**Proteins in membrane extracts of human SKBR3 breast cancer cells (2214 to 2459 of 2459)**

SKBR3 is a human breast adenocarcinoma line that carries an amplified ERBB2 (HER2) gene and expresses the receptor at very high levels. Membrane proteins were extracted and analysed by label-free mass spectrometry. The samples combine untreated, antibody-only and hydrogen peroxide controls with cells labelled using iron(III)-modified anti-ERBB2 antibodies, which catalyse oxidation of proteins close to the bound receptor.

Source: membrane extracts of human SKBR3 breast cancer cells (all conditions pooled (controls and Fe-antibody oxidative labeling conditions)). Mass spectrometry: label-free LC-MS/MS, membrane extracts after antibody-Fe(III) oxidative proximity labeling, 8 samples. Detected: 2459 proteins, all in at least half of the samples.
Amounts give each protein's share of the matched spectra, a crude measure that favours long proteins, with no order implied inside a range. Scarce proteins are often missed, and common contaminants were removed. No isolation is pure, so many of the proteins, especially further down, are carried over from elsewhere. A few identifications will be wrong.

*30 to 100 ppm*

| Gene | Name |
| --- | --- |
| AATF | Protein AATF |
| AKAP1 | A-kinase anchor protein 1, mitochondrial |
| AP1S1 | AP-1 complex subunit sigma-1A |
| ARLN | Sarcoplasmic/endoplasmic reticulum calcium ATPase regulator ARLN |
| BCKDK | Branched-chain alpha-ketoacid dehydrogenase kinase |
| BTF3 | Transcription factor BTF3 |
| CACFD1 | Calcium channel flower homolog |
| CNIH1 | Protein cornichon homolog 1 |
| CSTF2 | Cleavage stimulation factor subunit 2 |
| DDX28 | Probable ATP-dependent RNA helicase DDX28 |
| DDX49 | Probable ATP-dependent RNA helicase DDX49 |
| DNAAF5 | Dynein axonemal assembly factor 5 |
| DNM1L | Dynamin-1-like protein |
| EEFSEC | Selenocysteine-specific elongation factor |
| EIF1AY/EIF1AX | Eukaryotic translation initiation factor 1A, Y-chromosomal |
| ELOB | Elongin-B |
| EMC4 | ER membrane protein complex subunit 4 |
| EMG1 | Ribosomal RNA small subunit methyltransferase NEP1 |
| ERBB3 | Receptor tyrosine-protein kinase erbB-3 |
| FXYD5 | FXYD domain-containing ion transport regulator 5 |
| GIPC1 | PDZ domain-containing protein GIPC1 |
| GOLGA7B | Golgin subfamily A member 7B |
| HID1 | Protein HID1 |
| HLA-B | HLA class I histocompatibility antigen, B alpha chain |
| ILKAP | Integrin-linked kinase-associated serine/threonine phosphatase 2C |
| KIF4A | Chromosome-associated kinesin KIF4A |
| KRR1 | KRR1 small subunit processome component homolog |
| LMAN2L | VIP36-like protein |
| MAP1S | Microtubule-associated protein 1S |
| MCM3AP | Germinal-center associated nuclear protein |
| MGAT4B | Alpha-1,3-mannosyl-glycoprotein 4-beta-N-acetylglucosaminyltransferase B |
| MRPS28 | Small ribosomal subunit protein bS1m |
| MYO1B | Unconventional myosin-Ib |
| NCOA6 | Nuclear receptor coactivator 6 |
| NEDD8 | Ubiquitin-like protein NEDD8 |
| NELFCD | Negative elongation factor C/D |
| NT5E | 5'-nucleotidase |
| NUFIP2 | FMR1-interacting protein NUFIP2 |
| OGFOD3 | 2-oxoglutarate and iron-dependent oxygenase domain-containing protein 3 |
| OSBPL5 | Oxysterol-binding protein-related protein 5 |
| PAK1IP1 | p21-activated protein kinase-interacting protein 1 |
| PCID2 | PCI domain-containing protein 2 |
| PFKP | ATP-dependent 6-phosphofructokinase, platelet type |
| PNPLA6 | Patatin-like phospholipase domain-containing protein 6 |
| PTGES3 | Prostaglandin E synthase 3 |
| RAB31 | Ras-related protein Rab-31 |
| RABL3 | Rab-like protein 3 |
| RAVER1 | Ribonucleoprotein PTB-binding 1 |
| RBM27 | RNA-binding protein 27 |
| RBM42 | RNA-binding protein 42 |
| RETREG2 | Reticulophagy regulator 2 |
| RFC3 | Replication factor C subunit 3 |
| RHBDD3 | Rhomboid domain-containing protein 3 |
| S100A13 | Protein S100-A13 |
| SAFB | Scaffold attachment factor B1 |
| SARNP | SAP domain-containing ribonucleoprotein |
| SCFD2 | Sec1 family domain-containing protein 2 |
| SLC38A2 | Sodium-coupled neutral amino acid symporter 2 |
| SLC52A2 | Solute carrier family 52, riboflavin transporter, member 2 |
| SNRPGP15 | Putative small nuclear ribonucleoprotein G-like protein 15 |
| SPG7 | Mitochondrial inner membrane m-AAA protease component paraplegin |
| STX10 | Syntaxin-10 |
| TGFB3 | Transforming growth factor beta-3 proprotein |
| THOC5 | THO complex subunit 5 |
| TIA1 | Cytotoxic granule associated RNA binding protein TIA1 |
| TMEM11 | Transmembrane protein 11, mitochondrial |
| TMEM245 | Transmembrane protein 245 |
| TPBG | Trophoblast glycoprotein |
| TSR1 | Pre-rRNA-processing protein TSR1 homolog |
| UFD1 | Ubiquitin recognition factor in ER-associated degradation protein 1 |
| UXS1 | UDP-glucuronic acid decarboxylase 1 |
| VMA21 | Vacuolar ATPase assembly integral membrane protein VMA21 |
| WDR76 | WD repeat-containing protein 76 |
| YWHAE | 14-3-3 protein epsilon |

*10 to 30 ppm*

| Gene | Name |
| --- | --- |
| ABHD17B | Alpha/beta hydrolase domain-containing protein 17B |
| ACAA2 | 3-ketoacyl-CoA thiolase, mitochondrial |
| ACTA1 | Actin, alpha skeletal muscle |
| ACTR1A | Alpha-centractin |
| ADA | Adenosine deaminase |
| ADAM17 | Disintegrin and metalloproteinase domain-containing protein 17 |
| ADPGK | ADP-dependent glucokinase |
| AGPAT3 | 1-acyl-sn-glycerol-3-phosphate acyltransferase gamma |
| ANKLE2 | Ankyrin repeat and LEM domain-containing protein 2 |
| AP3M1 | AP-3 complex subunit mu-1 |
| APH1A | Gamma-secretase subunit APH-1A |
| ARID1A | AT-rich interactive domain-containing protein 1A |
| ARRB1 | Beta-arrestin-1 |
| ASCC2 | Activating signal cointegrator 1 complex subunit 2 |
| ATP6V1H | V-type proton ATPase subunit H |
| BID | BH3-interacting domain death agonist |
| BZW1 | eIF5-mimic protein 2 |
| C11orf52 | Uncharacterized protein C11orf52 |
| C11orf98 | Uncharacterized protein C11orf98 |
| C6orf47 | Uncharacterized protein C6orf47 |
| C8orf33 | UPF0488 protein C8orf33 |
| CAPZA1 | F-actin-capping protein subunit alpha-1 |
| CARS2 | Probable cysteine--tRNA ligase, mitochondrial |
| CASK | Peripheral plasma membrane protein CASK |
| CCDC124 | Coiled-coil domain-containing protein 124 |
| CCDC137 | Coiled-coil domain-containing protein 137 |
| CCNH | Cyclin-H |
| CD164 | Sialomucin core protein 24 |
| CD99 | CD99 antigen |
| CGREF1 | Cell growth regulator with EF hand domain protein 1 |
| CHCHD2P9/CHCHD2 | Putative coiled-coil-helix-coiled-coil-helix domain-containing protein CHCHD2P9, mitochondrial |
| CHPT1 | Cholinephosphotransferase 1 |
| CIRBP | Cold-inducible RNA-binding protein |
| CNOT2 | CCR4-NOT transcription complex subunit 2 |
| COG7 | Conserved oligomeric Golgi complex subunit 7 |
| COX14 | Cytochrome c oxidase assembly protein COX14 |
| CPTP | Ceramide-1-phosphate transfer protein |
| CTDSPL2 | CTD small phosphatase-like protein 2 |
| DAZAP1 | DAZ-associated protein 1 |
| DHRS4 | Dehydrogenase/reductase SDR family member 4 |
| DMAC1 | Distal membrane-arm assembly complex protein 1 |
| DNAJC30 | DnaJ homolog subfamily C member 30, mitochondrial |
| DNPEP | Aspartyl aminopeptidase |
| EIF4E2 | Eukaryotic translation initiation factor 4E type 2 |
| ELF3/EHF | ETS-related transcription factor Elf-3 |
| ENTPD6 | Ectonucleoside triphosphate diphosphohydrolase 6 |
| FCF1 | rRNA-processing protein FCF1 homolog |
| FH | Fumarate hydratase, mitochondrial |
| G6PC3 | Glucose-6-phosphatase 3 |
| GAN | Gigaxonin |
| GOSR2 | Golgi SNAP receptor complex member 2 |
| GPR180 | Integral membrane protein GPR180 |
| GTF2H4 | General transcription factor IIH subunit 4 |
| H1-10 | Histone H1.10 |
| HLA-E | HLA class I histocompatibility antigen, alpha chain E |
| HNRNPH2 | Heterogeneous nuclear ribonucleoprotein H2 |
| HPCAL1 | Hippocalcin-like protein 1 |
| HPF1 | Histone PARylation factor 1 |
| HSPA6 | Heat shock 70 kDa protein 6 |
| IMP4 | U3 small nucleolar ribonucleoprotein protein IMP4 |
| IMPDH2 | Inosine-5'-monophosphate dehydrogenase 2 |
| KDF1 | Keratinocyte differentiation factor 1 |
| KIF16B | Kinesin-like protein KIF16B |
| KIF1C/KIF16B/KIF13A/… | Kinesin-like protein KIF1C |
| L2HGDH | L-2-hydroxyglutarate dehydrogenase, mitochondrial |
| LEPROT | Leptin receptor gene-related protein |
| LMBRD1 | Lysosomal cobalamin transport escort protein LMBD1 |
| LSM14B | Protein LSM14 homolog B |
| LYPLA1 | Acyl-protein thioesterase 1 |
| MAGI1 | Membrane-associated guanylate kinase, WW and PDZ domain-containing protein 1 |
| MBD3 | Methyl-CpG-binding domain protein 3 |
| MBLAC2 | Acyl-coenzyme A thioesterase MBLAC2 |
| MED14 | Mediator of RNA polymerase II transcription subunit 14 |
| MED17 | Mediator of RNA polymerase II transcription subunit 17 |
| MEN1 | Menin |
| MEPCE | 7SK snRNA methylphosphate capping enzyme |
| MICAL2 | [F-actin]-monooxygenase MICAL2 |
| MLF2 | Myeloid leukemia factor 2 |
| MRPL12 | Large ribosomal subunit protein bL12m |
| MRPL18 | Large ribosomal subunit protein uL18m |
| MRPL19 | Large ribosomal subunit protein bL19m |
| MRPL57 | Large ribosomal subunit protein mL63 |
| MRPS11 | Small ribosomal subunit protein uS11m |
| MRPS21 | Small ribosomal subunit protein bS21m |
| MRPS33 | Small ribosomal subunit protein mS33 |
| MRPS35 | Small ribosomal subunit protein mS35 |
| MT-ND1 | NADH-ubiquinone oxidoreductase chain 1 |
| MTARC1 | Mitochondrial amidoxime-reducing component 1 |
| MYADM | Myeloid-associated differentiation marker |
| MYCBP | c-Myc-binding protein |
| N4BP3 | NEDD4-binding protein 3 |
| NCBP2AS2 | Protein NCBP2AS2 |
| NDUFA3 | NADH dehydrogenase [ubiquinone] 1 alpha subcomplex subunit 3 |
| NDUFA5 | NADH dehydrogenase [ubiquinone] 1 alpha subcomplex subunit 5 |
| NDUFA7 | NADH dehydrogenase [ubiquinone] 1 alpha subcomplex subunit 7 |
| NDUFS5 | NADH dehydrogenase [ubiquinone] iron-sulfur protein 5 |
| NECTIN4 | Nectin-4 |
| NIPSNAP2 | Protein NipSnap homolog 2 |
| NME2P1/NME2 | Putative nucleoside diphosphate kinase |
| NOL10 | Nucleolar protein 10 |
| NOM1 | Nucleolar MIF4G domain-containing protein 1 |
| NPDC1 | Neural proliferation differentiation and control protein 1 |
| NSUN4 | 5-cytosine rRNA methyltransferase NSUN4 |
| OPA3 | Optic atrophy 3 protein |
| PCDH1 | Protocadherin-1 |
| PEF1 | Peflin |
| PELO | Protein pelota homolog |
| PIP4P1 | Type 1 phosphatidylinositol 4,5-bisphosphate 4-phosphatase |
| PLK1 | Serine/threonine-protein kinase PLK1 |
| PLOD3 | Multifunctional procollagen lysine hydroxylase and glycosyltransferase LH3 |
| PLXNA2 | Plexin-A2 |
| POMGNT2 | Protein O-linked-mannose beta-1,4-N-acetylglucosaminyltransferase 2 |
| PRRT3 | Proline-rich transmembrane protein 3 |
| PSIP1 | PC4 and SFRS1-interacting protein |
| PTRH1 | Peptidyl-tRNA hydrolase |
| PURB | Transcriptional regulator protein Pur-beta |
| QPCTL | Glutaminyl-peptide cyclotransferase-like protein |
| RAB12 | Ras-related protein Rab-12 |
| RBX1 | E3 ubiquitin-protein ligase RBX1 |
| REEP4 | Receptor expression-enhancing protein 4 |
| RMND1 | Required for meiotic nuclear division protein 1 homolog |
| RPF1 | Ribosome production factor 1 |
| RPS19BP1 | Active regulator of SIRT1 |
| RPTOR | Regulatory-associated protein of mTOR |
| RRP15 | RRP15-like protein |
| RRP9 | U3 small nucleolar RNA-interacting protein 2 |
| RXRA/RXRB/RXRG | Retinoic acid receptor RXR-alpha |
| S100A10 | Protein S100-A10 |
| S100A8 | Protein S100-A8 |
| SEH1L | Nucleoporin SEH1 |
| SERINC1 | Serine incorporator 1 |
| SF3A2 | Splicing factor 3A subunit 2 |
| SF3B4 | Splicing factor 3B subunit 4 |
| SKP1 | S-phase kinase-associated protein 1 |
| SLC12A2 | Solute carrier family 12 member 2 |
| SLC25A30 | Kidney mitochondrial carrier protein 1 |
| SLC27A1 | Long-chain fatty acid transport protein 1 |
| SLC27A2 | Long-chain fatty acid transport protein 2 |
| SLC35A3 | UDP-N-acetylglucosamine transporter |
| SLC39A14 | Metal cation symporter ZIP14 |
| SLX9 | Ribosome biogenesis protein SLX9 homolog |
| SMARCE1 | SWI/SNF-related matrix-associated actin-dependent regulator of chromatin subfamily E member 1 |
| SNRPA | U1 small nuclear ribonucleoprotein A |
| SRSF7 | Serine/arginine-rich splicing factor 7 |
| SSBP1 | Single-stranded DNA-binding protein, mitochondrial |
| STX17 | Syntaxin-17 |
| SUCLA2 | Succinate--CoA ligase [ADP-forming] subunit beta, mitochondrial |
| TAOK2 | Serine/threonine-protein kinase TAO2 |
| TBC1D24 | TBC1 domain family member 24 |
| TIMM8B | Mitochondrial import inner membrane translocase subunit Tim8 B |
| TMEM115 | Transmembrane protein 115 |
| TMEM222 | Transmembrane protein 222 |
| TMEM223 | Transmembrane protein 223 |
| TMEM256 | Transmembrane protein 256 |
| TMEM263 | Transmembrane protein 263 |
| TMEM50B | Transmembrane protein 50B |
| TPD52L2 | Tumor protein D54 |
| TPRN | Taperin |
| TRA2B | Transformer-2 protein homolog beta |
| TRAPPC5 | Trafficking protein particle complex subunit 5 |
| TSPAN14 | Tetraspanin-14 |
| TUBA1C | Tubulin alpha-1C chain |
| TUBGCP4 | Gamma-tubulin complex component 4 |
| UBIAD1 | UbiA prenyltransferase domain-containing protein 1 |
| UNC50 | Protein unc-50 homolog |
| VAC14 | Protein VAC14 homolog |
| VPS11 | Vacuolar protein sorting-associated protein 11 homolog |
| VPS41 | Vacuolar protein sorting-associated protein 41 homolog |
| WDR12 | Ribosome biogenesis protein WDR12 |
| ZBTB10 | Zinc finger and BTB domain-containing protein 10 |
| ZFP91 | E3 ubiquitin-protein ligase ZFP91 |
| ZNF326 | DBIRD complex subunit ZNF326 |